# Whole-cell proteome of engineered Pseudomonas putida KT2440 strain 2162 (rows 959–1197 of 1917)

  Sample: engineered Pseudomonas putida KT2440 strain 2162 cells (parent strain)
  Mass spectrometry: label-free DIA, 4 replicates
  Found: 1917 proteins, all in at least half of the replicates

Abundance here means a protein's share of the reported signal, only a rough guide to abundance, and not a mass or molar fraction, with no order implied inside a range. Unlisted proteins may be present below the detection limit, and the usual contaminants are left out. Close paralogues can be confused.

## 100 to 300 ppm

| gene name | accession | name |
| --- | --- | --- |
| asnB | Q88M25 | Asparagine synthetase |
| braF | Q88NR7 | Branched-chain amino acid ABC transporter, ATP-binding protein |
| cheR2 | Q88ER1 | Chemotaxis protein methyltransferase Cher2 |
| coq7 | Q88QR1 | 3-demethoxyubiquinol 3-hydroxylase |
| edd | Q88P43 | 6-phosphogluconate dehydratase |
| engB | Q88RK5 | Probable GTP-binding protein EngB |
| infA | P65117 | Translation initiation factor IF-1 |
| kdtA | Q88D99 | 3-deoxy-D-manno-octulosonic-acid transferase |
| mdh | Q88Q44 | Probable malate dehydrogenase |
| msbA | Q88D92 | ATP-dependent lipid A-core flippase |
| murD | Q88N78 | UDP-N-acetylmuramoylalanine--D-glutamate ligase |
| murG | Q88N76 | UDP-N-acetylglucosamine--N-acetylmuramyl-(pentapeptide) pyrophosphoryl-undecaprenol N-acetylglucosamine transferase |
| pepP | Q88CI1 | Aminopeptidase P II |
| pntB | Q88RH4 | NAD(P) transhydrogenase subunit beta |
| PP_0103 | Q88RM6 | Cytochrome c oxidase subunit 2 |
| PP_0203 | Q88RC9 | Tabtoxinine-beta-lactam limiting dipeptidase, putative |
| PP_0411 | Q88NB2 | General amino acid ABC transporter, ATP-binding protein |
| PP_0837 | Q88PL3 | Regulator of flagellation |
| PP_1098 | Q88NV6 | ATP-binding protein, Mrp/Nbp35 family |
| PP_1232 | Q88NH7 | Putative beta-barrel assembly-enhancing protease |
| PP_1686 | Q88M88 | Glutathione peroxidase |
| PP_1743 | Q88M32 | Sodium:solute symporter family protein |
| PP_1814 | Q88LW3 | DUF2897 family protein |
| PP_2437 | Q88K54 | Acyl-CoA dehydrogenase, putative |
| PP_2932 | Q88IR7 | Amidase family protein |
| PP_3019 | Q88II0 | Carbon-nitrogen hydrolase family protein |
| PP_3602 | Q88GW5 | Ketoglutarate semialdehyde dehydrogenase |
| PP_3629 | Q88GT8 | PhnB-like domain-containing protein |
| PP_4051 | Q88FN8 | Malto-oligosyltrehalose trehalohydrolase |
| PP_4198 | Q88FA0 | OmpA family protein |
| PP_4689 | Q88DX9 | Heme/hemin ABC transporter, periplasmic heme/hemin-binding protein |
| PP_5235 | Q88CE6 | Ubiquinone biosynthesis accessory factor UbiK |
| proC-1 | Q88GE6 | Pyrroline-5-carboxylate reductase |
| rimO | Q88NL0 | Ribosomal protein uS12 methylthiotransferase RimO |
| rmlD | Q88LZ2 | dTDP-4-dehydrorhamnose reductase |
| tldD | Q88PB0 | TldD protein |
| tpiA | Q88DV4 | Triosephosphate isomerase |
| trkA | Q88RR4 | Potassium uptake protein TrkA |

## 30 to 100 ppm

| gene | accession | name |
| --- | --- | --- |
| amgK | Q88QT3 | N-acetylmuramate/N-acetylglucosamine kinase |
| ampC | Q88IX3 | Beta-lactamase |
| anmK | Q88QQ4 | Anhydro-N-acetylmuramic acid kinase |
| cbpM | Q88DH8 | Chaperone modulatory protein CbpM |
| ccoN-1 | Q88F49 | Cytochrome c oxidase, cbb3-type, subunit I |
| ccoN-2 | Q88F44 | Cytochrome c oxidase, cbb3-type, subunit I |
| cobW | Q88H57 | Cobalamin biosynthesis protein CobW |
| cpoB | P0A130 | Cell division coordinator CpoB |
| cyaY | Q88CF6 | Iron-sulfur cluster assembly protein CyaY |
| cysA | Q88CL2 | Sulfate/thiosulfate import ATP-binding protein CysA |
| dapF | Q88CF3 | Diaminopimelate epimerase |
| darP | Q88PA9 | Dual-action ribosomal maturation protein DarP |
| dppB | Q88PG9 | Dipeptide ABC transporter, permease protein |
| dppF | Q88PH2 | Dipeptide ABC transporter, ATP-binding protein |
| era | Q88MY4 | GTPase Era |
| fadDx | Q88KS6 | Acyl-CoA ligase |
| fruB | Q88PQ5 | Phosphotransferase system, fructose-specific EI/HPr/EIIA components |
| ftsX | Q88CS1 | Cell division protein FtsX |
| gacA | Q88FJ6 | DNA-binding response regulator GacA |
| glgX | Q88FN4 | Glycogen operon protein GlgX homolog |
| gloA | Q88GF8 | Lactoylglutathione lyase |
| gloB | Q88FF3 | Hydroxyacylglutathione hydrolase |
| glpR | Q88NX9 | Glycerol-3-phosphate regulon repressor |
| hemC | Q88RE5 | Porphobilinogen deaminase |
| hemH | Q88PV4 | Ferrochelatase |
| hexR | Q88P32 | HTH-type transcriptional regulator HexR |
| hflX | Q88DD4 | GTPase HflX |
| hsdM | Q88DS8 | Type I restriction-modification system, M subunit |
| htpX | Q88LQ8 | Protease HtpX |
| hutC | Q88CZ4 | Histidine utilization repressor |
| ibpA | Q88LF1 | Heat-shock protein IbpA |
| ihfB | P0A128 | Integration host factor subunit beta |
| ilvA-2 | Q88CN1 | L-threonine dehydratase |
| lnt | Q88DN4 | Apolipoprotein N-acyltransferase |
| lolA | Q88FS9 | Outer-membrane lipoprotein carrier protein |
| lpd3 | Q88C17 | Dihydrolipoyl dehydrogenase |
| lptA | Q88P98 | Lipopolysaccharide export system protein LptA |
| lptC | Q88P97 | Lipopolysaccharide export system protein LptC |
| lpxA | Q88MG8 | Acyl-[acyl-carrier-protein]--UDP-N-acetylglucosamine O-acyltransferase |
| lrp | Q88CB0 | Leucine-responsive regulatory protein |
| mdeA | Q88NA4 | Methionine gamma-lyase |
| metN1 | Q88RL5 | Methionine import ATP-binding protein MetN 1 |
| metR-1 | Q88NZ0 | Transcriptional activator MetR |
| metW | Q88CT2 | Methionine biosynthesis protein |
| metXS | Q88CT3 | Homoserine O-succinyltransferase |
| mqo2 | Q88NF9 | Probable malate:quinone oxidoreductase 2 |
| mreC | Q88PB6 | Rod shape determining protein MreC |
| murC | Q88N75 | UDP-N-acetylmuramate--L-alanine ligase |
| nfuA | Q88KB2 | Fe/S biogenesis protein NfuA |
| nudC | Q88FQ8 | NAD-capped RNA hydrolase NudC |
| nudE | Q88R74 | ADP compound hydrolase |
| nuoH | Q88FH1 | NADH-quinone oxidoreductase subunit H |
| pcnB | Q88DX1 | Poly(A) polymerase I |
| pet18 | Q88I17 | Aminopyrimidine aminohydrolase |
| phhB | Q88EH2 | Pterin-4-alpha-carbinolamine dehydratase |
| ppiA | Q88EC5 | Peptidyl-prolyl cis-trans isomerase |
| PP_0111 | Q88RL8 | Sco1/SenC family protein |
| PP_0122 | Q88RK7 | DUF2782 domain-containing protein |
| PP_0126 | Q88RK3 | Cytochrome c4 |
| PP_0228 | Q88RA5 | Serine acetyltransferase |
| PP_0283 | Q88R51 | Amino acid ABC transporter, ATP-binding protein |
| PP_0346 | Q88QY8 | Heptose kinase WapQ, putative |
| PP_0347 | Q88QY7 | Serine/threonine protein kinase |
| PP_0500 | Q88QJ2 | dTDP-4-rhamnose reductase-related protein |
| PP_0501 | Q88QJ1 | NAD-dependent epimerase/dehydratase family protein |
| PP_0512 | Q88QI1 | Lipoprotein |
| PP_0574 | Q88QC0 | DNA-binding response regulator, LuxR family |
| PP_0576 | Q88QB8 | Lipoprotein, putative |
| PP_0582 | Q88QB2 | Thiolase family protein |
| PP_0599 | Q88Q96 | PqiB family protein |
| PP_0657 | Q88Q41 | Amino acid ABC transporter, periplasmic amino acid-binding protein, putative |
| PP_0742 | Q88PV6 | Renalase |
| PP_0749 | Q88PU9 | Uncharacterized protein |
| PP_0777 | Q88PS1 | Glutathione peroxidase |
| PP_0797 | Q88PQ1 | DUF2383 domain-containing protein |
| PP_0803 | Q88PP5 | Protein secretion ABC efflux system, membrane fusion protein |
| PP_0820 | Q88PM9 | Acetyltransferase, GNAT family |
| PP_0848 | Q88PK2 | Donor of Fe2+ and regulator of cysteine desulfurase activity |
| PP_0870 | Q88PI0 | Glycine betaine/carnitine/choline ABC transporter, periplasmic binding protein, putative |
| PP_0939 | Q88PB1 | Carbon-nitrogen hydrolase family protein |
| PP_0973 | Q88P80 | Nucleoid-associated protein PP_0973 |
| PP_0982 | Q88P71 | Lipopolysaccharide export system permease protein LptF |
| PP_1122 | Q88NT2 | OmpA family protein |
| PP_1126 | Q88NS8 | Hydrolase, putative |
| PP_1134 | Q88NS1 | FAD-dependent protein C-terminal domain-containing protein |
| PP_1152 | Q88NQ3 | Membrane fusion protein, putative |
| PP_1190 | Q88NL7 | DUF1456 family protein |
| PP_1201 | Q88NK6 | Bacterial virulence domain-containing protein |
| PP_1214 | Q88NJ3 | Probable transcriptional regulatory protein PP_1214 |
| PP_1246 | Q88NG3 | Conserved domain protein |
| PP_1273 | Q88ND9 | Multidrug efflux MFS outer membrane protein, putative |
| PP_1274 | Q88ND8 | Oxidoreductase, short-chain dehydrogenase/reductase family |
| PP_1358 | Q88N58 | Heme iron utilization protein |
| PP_1442 | Q88MX6 | Proteinase inhibitor I42 chagasin domain-containing protein |
| PP_1484 | Q88MT4 | Polyamine ABC transporter, ATP-binding protein |
| PP_1494 | Q88MS4 | Response regulator/GGDEF domain protein |
| PP_1518 | Q88MQ2 | DUF4197 domain-containing protein |
| PP_1526 | Q88MP4 | Beta-(1-3)-glucosyl transferase, putative |
| PP_1663 | Q88MB1 | Dehydrogenase |
| PP_1748 | Q88M27 | Osmoprotectant NAGGN system M42 family peptidase |
| PP_1790 | Q88LY6 | Acylneuraminate cytidylyltransferase, putative |
| PP_1821 | Q88LV6 | Glutathione S-transferase family protein |
| PP_1842 | Q88LT5 | Glutamine amidotransferase, class I |
| PP_1865 | Q877V8 | ISPpu8, transposase |
| PP_1892 | Q88LN7 | Dehydrogenase |
| PP_1964 | Q88LG8 | Deoxynucleotide monophosphate kinase, putative |
| PP_1992 | Q88LE2 | Semialdehyde dehydrogenase family protein |
| PP_1998 | Q88LD7 | Cell division protein |
| PP_2018 | Q88LB7 | BNR domain protein |
| PP_2019 | Q88LB6 | Membrane protein, putative |
| PP_2052 | Q88L83 | Hydrolase, haloacid dehalogenase-like family |
| PP_2144 | Q88KZ5 | Transcriptional regulator, TetR family |
| PP_2307 | Q88KI3 | CHAD domain-containing protein |
| PP_2311 | Q88KH9 | Hydrolase, TatD family |
| PP_2320 | Q88KH0 | L,D-TPase catalytic domain-containing protein |
| PP_2355 | Q88KD5 | Response regulator |
| PP_2359 | Q88KD1 | Type 1 pili subunit CsuA/B protein, putative |
| PP_2424 | Q88K67 | RNA 2',3'-cyclic phosphodiesterase |
| PP_2462 | Q88K30 | Lipoprotein |
| PP_2536 | Q88JW1 | Glutathione S-transferase family protein |
| PP_2545 | Q88JV2 | Trans-aconitate methyltransferase, putative |
| PP_2601 | Q88JP8 | Transcriptional regulator, IclR family |
| PP_3024 | Q88IH5 | ATP-binding protein |
| PP_3096 | Q88IA3 | Type VI secretion system baseplate subunit TssG |
| PP_3135 | Q88I66 | Glycosyl transferase, putative |
| PP_3140 | Q88I61 | Glycosyl transferase, group 2 family protein |
| PP_3289 | Q88HR4 | Acetyltransferase, GNAT family |
| PP_3547 | Q88H18 | Oxidoreductase, short chain dehydrogenase/reductase family |
| PP_3603 | Q88GW4 | Transcriptional regulator, GntR family |
| PP_3620 | Q88GU7 | Cofactor of beta-methylthiolation of ribosomal protein S12 |
| PP_3621 | Q88GU6 | Isoquinoline 1-oxidoreductase, alpha subunit, putative |
| PP_3636 | Q88GT2 | Sulfonate ABC transporter, periplasmic sulfonate-binding protein, putative |
| PP_3638 | Q88GT0 | Acyl-CoA dehydrogenase, putative |
| PP_3720 | Q88GK1 | NAD(P)H quinone oxidoreductase, putative |
| PP_3724 | Q88GJ8 | Acyl-CoA synthetase, putative |
| PP_3775 | Q88GE9 | Sarcosine oxidase, putative |
| PP_3806 | Q88GB8 | Hydrolase, isochorismatase family |
| PP_3814 | Q88GB0 | Polyamine ABC transporter, periplasmic polyamine-binding protein |
| PP_3825 | Q88GA0 | DUF1883 domain-containing protein |
| PP_3922 | Q88G04 | SohB protein, peptidase U7 family |
| PP_3926 | Q88G00 | Oxidoreductase, short-chain dehydrogenase/reductase family |
| PP_4104 | Q88FJ1 | Glutathione S-transferase family protein |
| PP_4150 | Q88FE7 | Peptide ABC transporter, ATP-binding protein |
| PP_4200 | Q88F98 | Solute-binding protein family 3/N-terminal domain-containing protein |
| PP_4319 | Q88EY2 | Lipoprotein |
| PP_4363 | Q88EU0 | Sensor histidine kinase/response regulator |
| PP_4539 | Q88EC7 | Transcriptional regulator, LysR family |
| PP_4540 | Q88EC6 | Hydrolase, alpha/beta fold family |
| PP_4632 | Q88E36 | Oxidoreductase, short-chain dehydrogenase/reductase family |
| PP_4682 | Q88DY6 | Lipoprotein, putative |
| PP_4720 | Q88DU9 | RNA binding protein |
| PP_4766 | Q88DQ7 | ATP-dependent RNA helicase, DEAD box family |
| PP_4780 | Q88DP4 | Acyl-CoA dehydrogenase, putative |
| PP_4789 | Q88DN5 | Metal ion transporter, putative |
| PP_4799 | Q88DM6 | Muramoyltetrapeptide carboxypeptidase, putative |
| PP_4819 | Q88DK6 | Zinc finger/thioredoxin putative domain-containing protein |
| PP_4834 | Q88DJ1 | SPFH domain/Band 7 family protein |
| PP_4856 | Q88DG9 | Bacterioferritin, putative |
| PP_4910 | Q88DB7 | Histidine kinase |
| PP_4923 | Q88DA4 | Outer membrane efflux protein |
| PP_4938 | Q88D89 | Glycosyl transferase, putative |
| PP_4940 | Q88D87 | Glycosyltransferase |
| PP_4950 | Q88D77 | Metalloprotease TldD/E C-terminal domain-containing protein |
| PP_5070 | Q88CW0 | ParA family protein |
| PP_5090 | Q88CU0 | Cell division protein |
| PP_5099 | Q88CT1 | DUF4426 domain-containing protein |
| PP_5113 | Q88CR7 | Predicted Zn-dependent peptidases |
| PP_5120 | Q88CR0 | Aldehyde dehydrogenase |
| PP_5144 | Q88CN6 | NRDE family protein |
| PP_5273 | Q88CA8 | Oxidoreductase, putative |
| PP_5389 | Q88BZ4 | Isoprenylcysteine carboxyl methyltransferase |
| pqqB | Q88QV5 | Coenzyme PQQ synthesis protein B |
| prmA | Q88DK7 | Ribosomal protein L11 methyltransferase |
| psd | Q88DB9 | Phosphatidylserine decarboxylase proenzyme |
| pta | Q88PS4 | Phosphate acetyltransferase |
| queA | Q88PL8 | S-adenosylmethionine:tRNA ribosyltransferase-isomerase |
| quiP | Q88NU6 | Acyl-homoserine lactone acylase QuiP |
| recQ | Q88EE9 | ATP-dependent DNA helicase RecQ |
| ribA | Q88QH1 | GTP cyclohydrolase-2 |
| ribD | Q88QH9 | Riboflavin biosynthesis protein RibD |
| rlmE | Q88DV0 | Ribosomal RNA large subunit methyltransferase E |
| rmd | Q88LX7 | Oxidoreductase Rmd |
| rnk | Q88CF8 | Nucleoside diphosphate kinase regulator |
| rph | Q88C89 | Ribonuclease PH |
| rpiA | Q88CN0 | Ribose-5-phosphate isomerase A |
| rpoS | Q88ME8 | RNA polymerase sigma factor RpoS |
| rsmA | Q88QT6 | Ribosomal RNA small subunit methyltransferase A |
| rsmC | Q88PT7 | Ribosomal RNA small subunit methyltransferase C |
| rsmG | P0A124 | Ribosomal RNA small subunit methyltransferase G |
| selA | Q88QJ8 | L-seryl-tRNA(Sec) selenium transferase |
| trmB | Q88CS7 | tRNA (guanine-N(7)-)-methyltransferase |
| trpG | Q88QR8 | Anthranilate synthase, component II |
| ttg2E | Q88P90 | Toluene-tolerance protein |
| ubiD | Q88QE6 | Aromatic acid decarboxylase |
| ubiH | Q88CI2 | 2-octaprenyl-6-methoxyphenyl hydroxylase |
| uvrB | Q88LF9 | UvrABC system protein B |
| waaF | Q88QZ3 | Heptosyltransferase II |
| wrbA | Q88MC9 | NAD(P)H dehydrogenase (quinone) |
| xdhA | Q88F21 | Xanthine dehydrogenase, XdhA subunit |
| zwf-1 | Q88P31 | Glucose-6-phosphate 1-dehydrogenase |
| zwf-2 | Q88FP7 | Glucose-6-phosphate 1-dehydrogenase |